# Homo sapiens HYLS1 (Centriolar and ciliogenesis-associated protein HYLS1)

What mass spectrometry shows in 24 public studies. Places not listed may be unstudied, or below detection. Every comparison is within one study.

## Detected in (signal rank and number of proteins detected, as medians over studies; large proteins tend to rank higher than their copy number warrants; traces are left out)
prostate cancer cells — rank 1100 of 2000 (1 study)
RC-K8 cells — rank 5200 of 7800 (1 study)
SUM159PT cells — rank 5000 of 7200 (1 study)

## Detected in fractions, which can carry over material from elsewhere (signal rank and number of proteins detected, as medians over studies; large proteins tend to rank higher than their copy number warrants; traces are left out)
KE-37 cells, centrosomes — rank 820 of 3000 (1 study)

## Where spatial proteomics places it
mitochondrial membrane (UniProt gives cytoplasm and cell projection) — NCI-H322 cells, U251 cells
nucleus (UniProt gives cytoplasm and cell projection) — NCI-H1568 cells
mitochondrion (UniProt gives cytoplasm and cell projection) — NCI-H2009 cells
cytosol, including cytoskeleton — HCC827 cells

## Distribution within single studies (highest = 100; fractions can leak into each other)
HCC1187 cells 100, HCC1937 cells 76, BT-549 cells 75, HCC1569 cells 72, down to MCF7 cells 46
380 cells 100, MHH-CALL-3 cells 83, COG-LL-319h cells 78, NALL-1 cells 78, down to CCRF-HSB-2 cells 29

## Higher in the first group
human HEK293T cells; MG132 vs DMSO in complete medium: 1.6-fold (n=4)
human IMR90 lung fibroblasts; replicative senescence vs proliferative, both treated with 8 uM Bortezomib for 4 h: quantified only in Senescent + Bortezomib (n=4)
human IMR90 lung fibroblasts; 8 uM Bortezomib (4 h) vs untreated, senescent cells: quantified only in Senescent + Bortezomib (n=4)
early-stage non-small cell lung cancer tumours; large cell neuroendocrine carcinoma vs adenocarcinoma: 1.5-fold (n=10)
human OPM2 multiple myeloma cells; 3 nM carfilzomib (16 h) vs DMSO: 1.3-fold (n=3)

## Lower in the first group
human A375 melanoma cells; gemcitabine (20 nM, 24 h) vs untreated: 1.9-fold (n=3)
human A375 melanoma cells; vemurafenib (24 h) vs untreated: 1.5-fold (n=3)
human A549 lung epithelial cells; A. baumannii outer membrane vesicles (100 μg/ml, 3 h) vs PBS: 2.5-fold (n=5)
human MDA-MB-231 breast cancer cells; WEHI-092 (6 h) vs DMSO: 2.6-fold (n=5)
human MM.1S multiple myeloma cells; E14 (1 µM, 18 h) vs DMSO: 2.4-fold (n=4)
human NCI-H1944 lung adenocarcinoma cells; IFN-γ (24 h) vs no IFN-γ, both with negative control siRNA: 1.7-fold (n=3)
human NCI-H1944 lung adenocarcinoma cells; IFN-γ (48 h) vs no IFN-γ, both with negative control siRNA: 1.7-fold (n=3)
human NCI-H1944 lung adenocarcinoma cells; IFN-γ (24 h) vs no IFN-γ, both with PTP4A1 siRNA: 1.7-fold (n=3)
human NCI-H1944 lung adenocarcinoma cells; IFN-γ (48 h) vs no IFN-γ, both with PTP4A1 siRNA: 1.6-fold (n=3)
human NCI-H660 cells; compound T (48 h) vs DMSO: 1.7-fold (n=3)
human PANC-1 pancreatic cancer cells; PRLX-93936 (500 nM, 6 h) vs DMSO: 2.4-fold (n=2)
human PANC-1 pancreatic cancer cells; PRLX-93936 (500 nM, 10 h) vs DMSO: 5.1-fold (n=3)
human PANC-1 pancreatic cancer cells; RMC-7977 (24 h) vs DMSO: 1.7-fold (n=3)
human PANC-1 pancreatic cancer cells; RMC-7977 (168 h) vs DMSO: 2-fold (n=3)
human PaTu-8988T pancreatic cancer cells; 500 nM brequinar (24 h) vs DMSO: 1.3-fold (n=3)
human PaTu-8988T pancreatic cancer cells; 5 uM brequinar (24 h) vs DMSO: 2.5-fold (n=3)
human SW1222 colorectal cancer cells; hypoxia vs normoxia, both at pH 6.4: 2.9-fold (n=3)
human SW1222 colorectal cancer cells; acidic pH 6.4 vs pH 7.4, both in hypoxia: 2.3-fold (n=3)

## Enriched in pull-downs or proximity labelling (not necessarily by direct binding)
APEX2 proximity-labelling streptavidin pull-downs from human U2OS Flp-In T-REx cells expressing mitochondria-anchored FRB-FIS1; APEX2-ULK1 wild type vs APEX2 alone, both tethered to mitochondria: quantified only in ULK1 wild-type (n=3)

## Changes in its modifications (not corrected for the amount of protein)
S179 phosphorylation (Q96M11): FACS-sorted erythroid cells from in vitro differentiation of human CD34+ hematopoietic stem and progenitor cells; orthochromatic stage vs polychromatophilic stage: 2.2-fold higher (n=4)
S299 phosphorylation (Q96M11): human BL-2 Burkitt lymphoma cells; 30 min anti-IgM stimulation vs unstimulated, both with DMSO solvent: 1.5-fold higher (n=2)